## yfbQ (Putative aminotransferase), Pseudomonas aeruginosa

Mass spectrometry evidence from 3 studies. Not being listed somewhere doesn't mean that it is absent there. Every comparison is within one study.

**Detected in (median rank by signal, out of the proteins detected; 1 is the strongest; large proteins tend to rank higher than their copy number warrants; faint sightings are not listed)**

• pellicle biofilm: rank 280 of 1800 (1 study)
• cultured cells: rank 1600 of 2700 (3 studies, 180 to 1800)

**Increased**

• nutrient-replete growth vs 48 h nitrogen starvation [Pseudomonas aeruginosa UCBPP-PA14 cells in MOPS minimal medium]: 3.8x (n=4)